CUL4A, Cullin-4A, Homo sapiens (entries 1 to 269 of 808)

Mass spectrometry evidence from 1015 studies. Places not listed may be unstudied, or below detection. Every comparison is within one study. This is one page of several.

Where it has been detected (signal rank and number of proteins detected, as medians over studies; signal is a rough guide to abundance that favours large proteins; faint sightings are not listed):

* NCI-H1568 cells: rank 180 of 7200 (1 study)
* HFFF2 cells: rank 460 of 6700 (1 study)
* OCI-Ly1 cells: rank 510 of 7900 (1 study)
* BJ fibroblasts: rank 300 of 2500 (1 study)
* MEL202 R625G-DEG cells: rank 600 of 7900 (1 study)
* GP2d cells: rank 550 of 6200 (1 study)
* NALM-6 cells: rank 650 of 8100 (1 study)
* RC-K8 cells: rank 640 of 7800 (1 study)
* PL-21 cells: rank 560 of 5700 (1 study)
* D283 Med cells: rank 720 of 9600 (1 study)
* SEM cells: rank 680 of 8100 (1 study)
* SNU-C5 cells (Homo sapiens with Escherichia coli): rank 740 of 9100 (1 study)
* Mono-Mac-6 cells: rank 610 of 6000 (1 study)
* SNU-C5 cells: rank 720 of 8000 (1 study)
* BxPC-3 cells: rank 480 of 3400 (2 studies)
* low-grade serous ovarian cancer cells: rank 490 of 3400 (1 study)
* HFFF2 cells (Homo sapiens with Human betaherpesvirus 5): rank 710 of 6800 (1 study)
* SIG-M5 cells: rank 660 of 5800 (1 study)
* testis: rank 680 of 5700 (1 study)
* bronchial epithelial cells: rank 670 of 5500 (1 study)
* reticulocytes: rank 320 of 1200 (1 study)
* MM6 cells: rank 740 of 5900 (1 study)
* HD-MB03 cells: rank 640 of 4300 (2 studies, 340 to 950)
* cultured breast cell line: rank 840 of 6900 (1 study)
* SET-2 cells: rank 820 of 5900 (1 study)
* HFFF-TERT fibroblasts (Homo sapiens with human cytomegalovirus): rank 810 of 5800 (1 study)
* UT-7 cells: rank 820 of 5900 (1 study)
* ERα-CALUX cells: rank 740 of 4700 (1 study)
* bronchial epithelial cells (Homo sapiens with Severe acute respiratory syndrome coronavirus 2): rank 790 of 5400 (1 study)
* PLB-985 cells: rank 830 of 5900 (1 study)
* blood: rank 640 of 3400 (1 study)
* cancer cell lines: rank 930 of 6900 (2 studies, 430 to 1400)
* bronchial epithelial cells (Homo sapiens with Severe acute respiratory syndrome-related coronavirus): rank 820 of 5400 (1 study)
* NB1 cells: rank 1000 of 8300 (2 studies, 960 to 1100)
* HEL92.1.7 cells: rank 870 of 5800 (1 study)
* cervical squamous cell carcinoma cells: rank 910 of 6300 (1 study)
* ME-1 cells: rank 870 of 5800 (1 study)
* hippocampal graft (Homo sapiens with Mus musculus): rank 1000 of 7600 (1 study)
* HFF-1 cells (Homo sapiens with Monkeypox virus): rank 640 of 3000 (1 study)
* GSC456 glioblastoma stem cells: rank 990 of 7000 (1 study)
* T2 cells: rank 830 of 4700 (1 study)
* SKM-1 cells: rank 950 of 6000 (1 study)
* Merkel cell carcinoma xenograft tumor (Homo sapiens with Mus musculus): rank 1300 of 11000 (1 study)
* U1 cells (Homo sapiens with Human immunodeficiency virus 1): rank 1000 of 6400 (1 study)
* KG-1a cells: rank 970 of 6000 (1 study)
* H4 neuroglioma cells: rank 760 of 3500 (1 study)
* A-498 cells: rank 1100 of 7400 (1 study)
* HFFF-TERT fibroblasts (Homo sapiens with Human betaherpesvirus 5): rank 1100 of 7000 (2 studies, 870 to 1300)
* MRC-5 cells (Homo sapiens with Simian adenovirus Y25 with Severe acute respiratory syndrome coronavirus 2): rank 1000 of 5900 (1 study)
* LS180 cells: rank 1400 of 11000 (1 study)
* KM12 cells: rank 1100 of 6700 (1 study)
* KG-1 cells: rank 1000 of 6000 (1 study)
* SW1990 cells: rank 1100 of 7000 (1 study)
* 1BR3-hTERT cells: rank 1100 of 7400 (1 study)
* ML-2 cells: rank 1000 of 5800 (1 study)
* mammary epithelial and breast cancer cell lines: rank 870 of 4300 (1 study)
* BT12 cells: rank 660 of 2400 (1 study)
* UM-UC-3 cells: rank 870 of 4100 (2 studies, 760 to 990)
* HPAC cells: rank 1100 of 6100 (1 study)
* patient-derived tumoroids: rank 1100 of 6600 (1 study)
* prostate tumor orthograft (Homo sapiens with Mus musculus): rank 750 of 3000 (1 study)
* colorectal cancer organoids: rank 1100 of 6200 (3 studies, 1100 to 1700)
* HMC3 cells: rank 1300 of 8200 (1 study)
* SD-1 cells: rank 1100 of 5700 (1 study)
* TEX cells: rank 1200 of 6800 (1 study)
* JJN-3 cells: rank 1300 of 8400 (1 study)
* urothelial cells: rank 1300 of 7500 (1 study)
* interventricular septum: rank 1100 of 5400 (1 study)
* LM3 cells: rank 1100 of 5300 (1 study)
* fibroblasts (Homo sapiens with human cytomegalovirus): rank 1200 of 6600 (1 study)
* ovarian clear cell carcinoma cells: rank 1100 of 6100 (1 study)
* RS4;11 cells: rank 1100 of 5800 (1 study)
* urothelial cells (Homo sapiens with BK polyomavirus): rank 1300 of 7500 (1 study)
* MDA-MB-468 cells: rank 1100 of 5600 (5 studies, 720 to 1400)
* B cells: rank 1000 of 4900 (2 studies, 980 to 1100)
* HFFF-TERT fibroblasts: rank 1200 of 6900 (2 studies, 980 to 1500)
* U937 cells: rank 1100 of 5400 (6 studies, 620 to 1400)
* SKOV3-IP1 cells: rank 1200 of 6300 (1 study)
* kidney tubular epithelial cells: rank 1400 of 9200 (1 study)
* renal proximal tubular epithelial cells (Homo sapiens with BK polyomavirus): rank 1300 of 7500 (1 study)
* fibroblasts (Homo sapiens with Murine respirovirus): rank 1300 of 7300 (1 study)
* HFFF-TERT fibroblasts (Homo sapiens with Vaccinia virus): rank 1300 of 6900 (2 studies, 1100 to 1500)
* MOLM-13 cells: rank 1100 of 4800 (4 studies, 730 to 1600)
* A549 cells (Homo sapiens with Simian adenovirus Y25 with Severe acute respiratory syndrome coronavirus 2): rank 1200 of 6400 (1 study)
* bone marrow reticulocytes: rank 640 of 1700 (1 study)
* red blood cells: rank 450 of 840 (2 studies, 380 to 530)
* SW620 cells: rank 1100 of 5000 (6 studies, 930 to 1900)
* iPSC-derived cardiac cells: rank 1300 of 6800 (1 study)
* cerebral thrombus: rank 360 of 530 (1 study)
* renal proximal tubular epithelial cells: rank 1400 of 7500 (1 study)
* MRC-5 cells: rank 1100 of 4700 (2 studies, 1000 to 1200)
* TIG-3 cells: rank 1300 of 6700 (1 study)
* OCI-AML5 cells: rank 1200 of 5900 (1 study)
* hematopoietic stem cells: rank 950 of 3500 (1 study)
* embryonic stem cells: rank 1400 of 7100 (6 studies, 690 to 2700)
* EOL-1 cells: rank 1200 of 5900 (1 study)
* H460 cells: rank 1300 of 6500 (1 study)
* AsPC-1 cells: rank 1200 of 5300 (2 studies, 1100 to 1300)
* fibroblasts (Homo sapiens with Human betaherpesvirus 5): rank 1400 of 6900 (1 study)
* THP-1 macrophages (Homo sapiens with Vaccinia virus): rank 1400 of 7200 (1 study)
* T24 cells: rank 1300 of 5700 (3 studies, 730 to 1900)
* Flp-In 293 cells: rank 1400 of 7700 (1 study)
* pancreatic tumor: rank 1500 of 8200 (2 studies, 1100 to 1900)
* LS1034 cells: rank 1500 of 7900 (1 study)
* IMR-32 cells: rank 940 of 3200 (1 study)
* HFF-1 cells: rank 1200 of 5400 (3 studies, 730 to 1700)
* SK-BR-3 cells: rank 1300 of 5600 (3 studies, 580 to 1500)
* THP-1 cells (Homo sapiens with Semliki Forest virus): rank 1200 of 4900 (1 study)
* OKF6/TERT1 cells: rank 1100 of 4100 (1 study)
* type 2 skeletal muscle fibers: rank 740 of 1900 (1 study)
* BT-474 cells: rank 1300 of 5800 (4 studies, 540 to 2100)
* liver spheroids: rank 1300 of 5900 (1 study)
* LM2 cells: rank 1500 of 7400 (1 study)
* iPSC-derived myoblasts: rank 1300 of 5700 (1 study)
* SUM159PT cells: rank 1300 of 5600 (5 studies, 680 to 2600)
* OECM-1 cells: rank 1400 of 6700 (1 study)
* iPS cells: rank 1100 of 3800 (4 studies, 910 to 1200)
* 22Rv1 cells: rank 1300 of 5600 (6 studies, 860 to 2600)
* GAMG cells: rank 1500 of 7000 (2 studies, 1300 to 1700)
* MCF10A cells: rank 1400 of 6300 (7 studies, 960 to 3800)
* meibomian gland carcinoma cells: rank 1100 of 3800 (1 study)
* U2OS cells: rank 1300 of 5200 (18 studies, middle half 870 to 1500)
* gastric cancer cell lines: rank 1500 of 7500 (1 study)
* 2-cell embryo: rank 1400 of 6100 (1 study)
* MDA-MB-231-LM2 cells: rank 1300 of 5600 (1 study)
* SW1463 cells: rank 1700 of 8600 (1 study)
* SCaBER cells: rank 1300 of 5400 (1 study)
* heart left ventricle: rank 1200 of 4300 (4 studies, 850 to 2100)
* OCI-AML2 cells: rank 1300 of 5200 (2 studies, 1100 to 1500)
* endothelial cells: rank 1200 of 4300 (1 study)
* left atrium: rank 1300 of 5300 (1 study)
* KYSE-270 cells: rank 1700 of 8300 (1 study)
* skin-derived mast cells: rank 1200 of 4100 (1 study)
* A549-hACE2 cells: rank 1500 of 6700 (1 study)
* A549-hACE2 cells (Homo sapiens with Severe acute respiratory syndrome coronavirus 2): rank 1500 of 6700 (1 study)
* HaCaT cells: rank 1500 of 7100 (4 studies, 1300 to 2700)
* nasal epithelium ALI culture: rank 1200 of 4300 (1 study)
* right atrium: rank 1300 of 5200 (2 studies, 1200 to 1400)
* organotypic epidermis: rank 1500 of 6700 (1 study)
* Jurkat cells: rank 1400 of 5900 (16 studies, middle half 1200 to 1700)
* pluripotent stem cells: rank 1400 of 5600 (1 study)
* osteosarcoma cells: rank 1600 of 7100 (1 study)
* colon cancer cells: rank 1500 of 6100 (1 study)
* germinal vesicle oocytes: rank 1500 of 6000 (1 study)
* lymphoma cell lines: rank 1800 of 9100 (1 study)
* MFM223 and MDA-MB-231 cells: rank 1600 of 6900 (1 study)
* CHP-212 cells: rank 830 of 1900 (1 study)
* nasal epithelium ALI culture (Homo sapiens with Severe acute respiratory syndrome coronavirus 2): rank 1200 of 4300 (1 study)
* HaCaT cells (Homo sapiens with Human alphaherpesvirus 1): rank 1400 of 5800 (1 study)
* MCF7 and T47D cells: rank 1600 of 7400 (1 study)
* THP-1 cells: rank 1300 of 5000 (16 studies, middle half 1200 to 1600)
* HL-60 cells: rank 1400 of 5500 (4 studies, 640 to 1600)
* H9 embryonic stem cells: rank 1300 of 4600 (1 study)
* JeKo-1 cells: rank 1400 of 5500 (1 study)
* low-grade serous ovarian carcinoma cell lines: rank 1400 of 5500 (1 study)
* midbrain organoids: rank 1500 of 6300 (1 study)
* induced pluripotent stem cells: rank 1700 of 7700 (15 studies, middle half 1400 to 2000)
* giant cell tumor of bone cells: rank 1600 of 7000 (1 study)
* pancreatic cancer cells: rank 1500 of 6300 (3 studies, 1200 to 3800)
* pancreatic β-like cell spheroids: rank 950 of 2400 (1 study)
* intestinal epithelial cell monolayers: rank 1500 of 5500 (1 study)
* A375R cells: rank 1500 of 5600 (1 study)
* glioblastoma cells: rank 1600 of 6800 (4 studies, 1200 to 3100)
* LS174T cells: rank 1400 of 4700 (2 studies, 550 to 2200)
* A431/CCKBR cells: rank 1200 of 3500 (1 study)
* cultured cancer cells: rank 1800 of 8300 (1 study)
* hESC-derived organoids: rank 1700 of 7200 (1 study)
* HT-29 cells: rank 1700 of 7100 (6 studies, 1000 to 2900)
* OVCAR-8 cells: rank 1600 of 6000 (3 studies, 470 to 1600)
* embryoid bodies: rank 1700 of 7200 (1 study)
* A375 cells: rank 1600 of 6000 (13 studies, middle half 1500 to 2000)
* THP-1 macrophages: rank 1400 of 4900 (7 studies, 320 to 2900)
* lentoid bodies: rank 1900 of 8700 (1 study)
* blood platelets: rank 1300 of 4100 (1 study)
* fibroblasts: rank 1500 of 5700 (6 studies, 1300 to 2900)
* heart: rank 1300 of 4200 (3 studies, 1000 to 2100)
* 293T cells: rank 1800 of 7600 (1 study)
* liver sinusoidal endothelial cells: rank 1700 of 6800 (1 study)
* 293T cells (Homo sapiens with Severe acute respiratory syndrome coronavirus 2): rank 1800 of 7600 (1 study)
* type 1 skeletal muscle fibers: rank 890 of 1900 (1 study)
* IMR-90 cells: rank 1800 of 7500 (1 study)
* Hep3B2.1-7 cells: rank 1700 of 6600 (1 study)
* CD4+CCR6+ T cells: rank 1500 of 5000 (1 study)
* enteroids: rank 1700 of 6300 (1 study)
* MM.1S cells: rank 1600 of 5900 (7 studies, 930 to 3000)
* SK-MEL-28 cells: rank 2200 of 11000 (1 study)
* Flp-In T-REx 293 cells: rank 1900 of 8300 (1 study)
* mesangial cells: rank 1800 of 6800 (1 study)
* Huh7 cells (Homo sapiens with MERS coronavirus): rank 1800 of 6900 (1 study)
* OCI-AML3 cells: rank 1400 of 4300 (3 studies, 1000 to 1600)
* N/TERT keratinocytes: rank 1500 of 4700 (1 study)
* SaOS-2 cells: rank 1800 of 7000 (1 study)
* iPSC-derived neuronal cells: rank 1900 of 7600 (1 study)
* MO3.13 cells: rank 1200 of 3200 (1 study)
* umbilical vein endothelial cells: rank 1700 of 5900 (3 studies, 1500 to 3600)
* imBMEP-A cells: rank 1300 of 3500 (1 study)
* 1321N1 cells: rank 2300 of 11000 (1 study)
* diffuse intrinsic pontine glioma cells: rank 1400 of 3800 (1 study)
* Huh7 cells (Homo sapiens with Severe acute respiratory syndrome coronavirus 2): rank 1700 of 5900 (2 studies, 1300 to 2100)
* iPSC-derived cardiomyocytes: rank 1800 of 6400 (4 studies, 740 to 3100)
* AGS cells: rank 1600 of 5300 (3 studies, 1500 to 1800)
* cancer-associated fibroblasts: rank 1800 of 6700 (2 studies, 1500 to 2100)
* naive pluripotent stem cells: rank 1500 of 4300 (1 study)
* tumor pericytes: rank 1700 of 5600 (1 study)
* bladder cancer cell lines: rank 1600 of 4900 (1 study)
* RKO cells: rank 1700 of 5600 (8 studies, middle half 1500 to 1800)
* meninges: rank 1300 of 3100 (1 study)
* foreskin fibroblasts: rank 1200 of 3000 (3 studies, 1000 to 1600)
* LNCaP cells: rank 1800 of 6000 (7 studies, 1300 to 2200)
* triple-negative breast cancer cells: rank 1100 of 2300 (1 study)
* CHME3 cells: rank 1400 of 3800 (1 study)
* U-87 MG cells: rank 2000 of 7900 (2 studies, 1800 to 2200)
* HBEC3-KT cells: rank 1600 of 4600 (1 study)
* stem cell-derived cerebral organoids: rank 1700 of 5600 (1 study)
* ARPE-19 cells: rank 1900 of 6600 (2 studies, 1800 to 2000)
* SiHa cells: rank 870 of 1400 (1 study)
* HCT-15 cells: rank 1700 of 5400 (1 study)
* HEK293 Flp-In cells: rank 2100 of 8400 (1 study)
* MIA PaCa-2 cells: rank 1800 of 6100 (7 studies, 1000 to 3000)
* 143B cells: rank 1600 of 4500 (1 study)
* subcutaneous adipose tissue: rank 1500 of 3900 (1 study)
* mobilized peripheral blood CD34+ cells: rank 2100 of 8300 (1 study)
* SU.86.86 cells: rank 2100 of 7900 (1 study)
* activated CD4+ T cells: rank 1400 of 3400 (1 study)
* memory T cells: rank 1800 of 5500 (1 study)
* CD4+ T cells: rank 2100 of 7700 (2 studies, 1800 to 2300)
* osteoblasts: rank 2000 of 7100 (1 study)
* AML blasts: rank 1800 of 5800 (2 studies, 1700 to 1900)
* HSB-2 cells: rank 1400 of 3300 (1 study)
* dermal microvascular endothelial cells: rank 1900 of 6700 (2 studies, 1200 to 2700)
* LUHMES cells: rank 1600 of 4700 (2 studies, 1400 to 1900)
* esophagus: rank 1800 of 5800 (3 studies, 1100 to 3400)
* leukemic stem/progenitor cells: rank 2100 of 7800 (1 study)
* NCI-H660 cells: rank 2300 of 9500 (1 study)
* HMy2.C1R cells: rank 2100 of 7700 (1 study)
* TT cells: rank 2100 of 8100 (1 study)
* cholangiocytes: rank 2100 of 7500 (1 study)
* iPSC-derived astrocytes (Homo sapiens with JC polyomavirus): rank 2100 of 7600 (1 study)
* NB4 cells: rank 1700 of 4900 (2 studies, 1000 to 2300)
* right ventricle myocardium: rank 1200 of 2600 (1 study)
* MCF7-TR cells: rank 1400 of 3100 (1 study)
* WM239A cells: rank 2000 of 7200 (1 study)
* mesenchymal stem cells: rank 1900 of 6300 (3 studies, 1000 to 2300)
* A2780 cells: rank 2100 of 7300 (3 studies, 1900 to 2300)
* AMO-1 cells: rank 1500 of 3900 (2 studies, 1200 to 1800)
* induced regulatory T cells: rank 1400 of 3500 (1 study)
* WaGa cells (Homo sapiens with Merkel cell polyomavirus): rank 1600 of 4200 (1 study)
* Huh7 cells (Homo sapiens with SARS coronavirus): rank 2000 of 6500 (1 study)
* Patu-T cells: rank 1300 of 2800 (1 study)
* hTERT RPE-1 cells: rank 2100 of 7100 (3 studies, 1600 to 2400)
* T47D cells: rank 1700 of 4800 (7 studies, 720 to 2400)
* SNU-387 cells: rank 2000 of 6300 (2 studies, 520 to 3400)
* hCMEC/D3 cells: rank 1800 of 5500 (2 studies, 1300 to 2300)
* A549 cells (Homo sapiens with Influenza B virus): rank 1800 of 5300 (1 study)
* OE19 cells: rank 1400 of 3200 (1 study)
* P12-ICHIKAWA cells: rank 1400 of 3300 (1 study)
* RD cells: rank 2200 of 7700 (2 studies, 1200 to 3100)
* BT-549 cells: rank 1900 of 5900 (4 studies, 1500 to 2400)
* macrophages: rank 1500 of 3600 (2 studies, 1100 to 1900)
* SK-HEP-1 cells: rank 1500 of 3600 (1 study)
* luminal progenitor cells: rank 1900 of 5800 (1 study)
* peripheral blood leukemia cells: rank 1900 of 5600 (3 studies, 1700 to 2300)
* ReN-derived astrocytes: rank 1200 of 2300 (1 study)
* monocyte-derived macrophages: rank 1900 of 5700 (7 studies, 1400 to 3500)
* MEG-01 cells: rank 2200 of 7300 (2 studies, 1300 to 3000)
* BE(2)-C cells: rank 1900 of 5400 (2 studies, 1400 to 2300)
* HPNE cells: rank 1800 of 4900 (1 study)
* skeletal muscle fibers: rank 1200 of 2300 (6 studies, 340 to 1700)
* T-ALL cells: rank 2200 of 7500 (1 study)